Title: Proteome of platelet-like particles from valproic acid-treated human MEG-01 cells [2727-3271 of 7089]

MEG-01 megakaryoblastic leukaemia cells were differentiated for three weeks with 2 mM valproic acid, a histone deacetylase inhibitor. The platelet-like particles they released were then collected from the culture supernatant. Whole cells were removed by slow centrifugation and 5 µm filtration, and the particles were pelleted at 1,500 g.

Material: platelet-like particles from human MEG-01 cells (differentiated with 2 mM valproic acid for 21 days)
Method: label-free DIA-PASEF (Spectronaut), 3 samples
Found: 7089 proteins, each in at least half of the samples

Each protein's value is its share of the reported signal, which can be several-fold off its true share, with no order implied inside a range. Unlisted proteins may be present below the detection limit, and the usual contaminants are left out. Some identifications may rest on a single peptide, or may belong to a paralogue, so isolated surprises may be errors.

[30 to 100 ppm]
A1BG; AARSD1; AASS; ABCA1; ABCB10; ABCD1; ABHD12; ABHD5; ACAT2; ACBD3; ACSS2.
ACY1; ADAM28; ADISSP; AFDN; AFG2A; AFM; AGFG1; AGO1; AGPAT3; AGRN; AHCTF1.
AKAP8; AKR7A2; AKT1S1; ALAD; ALDH16A1; ALDH5A1; ALG10; ALG8; AP1G2; APOA4; APOL2.
ARFGEF1; ARHGAP15; ARHGEF7; ARID1A; ARMC10; ATG12; ATG3; ATP5PF; AUH; AZGP1; B3GNT2.
BCAP29; BCHE; BCL2L13; BDH1; BICD2; BID; BIN3; BNIP3L; BRD4; BTAF1; BUD31.
C5AR1; CARD19; CARHSP1; CAST; CC2D1B; CCDC93; CCM2; CCNB1; CCZ1B/CCZ1; CD151; CD63.
CDC23; CDC42BPA; CDK5RAP3; CDK7; CDK9; CDV3; CERT1; CHCHD4; CHD3; CHEK2; CHML.
CHMP4B; CHORDC1; CHUK; CLCN3; CLEC3B; CMTM3; CMTM6; CNIH4; CNNM3; CNOT11; CNOT9.
COG4; COL10A1; COL4A3; COL6A1; COPS3; COPZ1; CPB2; CPNE3; CPSF1; CPSF7; CRBN.
CRK; CRYM; CSNK1D; CSTF2; CTBP2; CTBS; CTNNB1; CTR9; CYB5A; CYB5R4; CYP11A1.
CYP4F22; CYP51A1; DCAF12L1; DCAF7; DCAF8; DCK; DCUN1D1; DCUN1D5; DDX24; DDX56; DENR.
DHRS1; DHRSX; DHX16; DHX36; DHX57; DIP2B; DMAC1; DMXL1; DNAJA4; DNAJB6; DNAJC6.
DNAJC8; DNTTIP2; DOCK5; DPP9; DRAP1; DYNLT3; EBNA1BP2; EBP; EDC3; EDF1; EEA1.
EIF2B3; ELAPOR2; ELAVL4; ELP3; EMG1; EML2; EML5; EPS15L1; ERCC2; ERGIC3; ERI1.
ERMP1; ETFDH; EXOC3L2; EXOC5; EXOC6; EXOC6B; EXOC8; EXOSC1; EXOSC10; EXOSC2; EXOSC8.
F2RL3; F9; FAHD1; FAM114A2; FAM3C; FAM89A; FASTKD2; FBXW9; FERMT1; FERMT2; FN3KRP.
FNBP1L; FNDC3A; FNTA; FOXK1; FOXRED1; FRG1; FRRS1; FTO; GABARAPL1; GALM; GATM.
GBE1; GCA; GDAP1; GDAP2; GET4; GFM2; GIMAP4; GIT1; GIT2; GLYR1; GMPR2.
GOLGA5; GOLGB1; GOLT1B; GPSM3; GPX4; GSS; GSTT1; GSTT2/GSTT2B; GTF2B; GTPBP2; GTPBP6.
GUF1; HEATR3; HGH1; HIP1R; HLA-DQB1; HMGCL; HNRNPLL; HS2ST1; HSDL1; HSP90AA2P; HTATSF1.
HTT; IBA57; IFIH1; IK; IKBIP; ILKAP; IMPACT; IMPDH1; INPP1; IPO4; IREB2.
ISG20; ISYNA1; ITGA4; ITGAM; JTB; KDELR1; KDR; KIF13B; KLC4; KRIT1; LACTB2.
LEO1; LIN7C; LIPA; LMCD1; LMO2; LNPK; LPL; LSAMP; LUC7L3; LUM; LYSMD2.
MAGT1; MAIP1; MAK16; MAN2A1; MAP3K20; MAPK10; MAPK8IP3; MAPKAPK3; MAPT; MARCHF5; MARK3.
MECR; MED14; MED25; MIA2; MICAL2; MICOS10; MICU1; MLKL; MMGT1; MMRN1; MMS19.
MPDU1; MPHOSPH10; MRM3; MRPL13; MRPL14; MRPL24; MRPL3; MRPL44; MRPL47; MRPL48; MRPL50.
MRPS14; MRPS2; MRPS26; MRPS30; MRPS35; MRPS6; MSTO1; MTFP1; MTMR14; MTMR2; MYO9B.
NAA25; NADSYN1; NAT14; NBEAL2; NCDN; NCKIPSD; NCOR1; NDUFA2; NDUFAF5; NDUFAF7; NELFCD.
NF1; NFKB2; NFS1; NFXL1; NHP2; NMD3; NME3; NOB1; NOC3L; NOC4L; NOL11.
NOL6; NOLC1; NOSIP; NOVA2; NSA2; NT5DC1; NT5DC3; NUDT16; NUP214; NUP54; NUP88.
NUP98; NXF1; OPTN; OSBP2; OSBPL10; OXSM; P3H1; PANK4; PBDC1; PCID2; PCYT1B.
PDF; PDGFD; PDS5A; PDS5B; PDXDC1; PGLS; PGM1; PGM3; PGP; PHKB; PIEZO1.
PIN1; PIP4K2C; PIP4P1; PIR; PLIN3; PLP2; PMVK; PNKP; PNPLA2; POGLUT2; POLG2.
POLR1D; POLR1G; POSTN; PPBP; PPIP5K2; PPP2CA; PPP2R5C; PPP2R5E; PPP3CA; PPP4R1; PPT1.
PRC1; PRKCD; PROS1; PRP4K; PRPF4; PRPSAP1; PRUNE1; PTCD1; PTGFRN; PTPN12; PWP1.
PYCR3; PZP; QTRT1; RAB3GAP1; RAB4A; RAB9A; RABEP1; RABGGTA; RAC3; RAI14; RBM12B.
RBM22; RBM28; RCL1; RCN2; REPS1; RFC3; RFC4; RFC5; RMC1; RNF126; RNF149.
RNPEPL1; RNPS1; RPP14; RPP25; S1PR1; SACS; SCAMP2; SCFD2; SCO1; SCRN1; SDF4.
SEC23IP; SEC24A; SEC62; SEH1L; SELENOT; SERINC1; SF3A2; SF3B4; SGPL1; SGTB; SH3PXD2B.
SHC1; SHPK; SIRT3; SIRT5; SKIC8; SLC25A17; SLC25A21; SLC29A1; SLC30A9; SLC33A1; SLC9A1.
SLK; SMARCA2; SMC4; SMG8; SMN1; SMPD4; SMS; SNAP47; SNRNP40; SON; SOS2.
SPINT2; SPR; SPTLC2; SRGAP2; SRPK2; SRRM1; STAU1; STK10; STK25; STK4; STRN3.
STX5; STXBP1; SULT1A1; SULT1A3/SULT1A4; SUPT4H1; SURF1; SYNJ2; SYNJ2BP; TAS2R1; TBC1D10A; TBC1D9B.
TCAF2; TCERG1; TCOF1; TGFBRAP1; THOC1; THOC6; THOC7; TIMM21; TIMM23; TKFC; TMEM161A.
TMEM165; TMEM192; TMEM214; TMEM245; TMEM9B; TMT1A; TNFAIP8L3; TP53BP1; TRABD; TRAPPC1; TRAPPC11.
TRIM24; TRIOBP; TRMT112; TRMT6; TSG101; TTC39C; TTL; TUBG1; TVP23B; TXNIP; UBA3.
UBE2L6; UBE2Q1; UBE2Z; UBE3A; UBE3C; UBL4A; UBLCP1; UBXN6; UQCC5; USP32; UTP18.
UTP20; UTP3; VAC14; VAV3; VPS11; VPS13C; VPS16; VPS51; VPS52; WARS2; WAS.
WASHC4; WBP2; WDR12; WDR46; WDR5; WDR6; WDR82; WIPF1; XPO6; XRCC1; XRN1.
ZBED1; ZNF226; ZNF326; ZNF512; ZPR1; ZRANB2.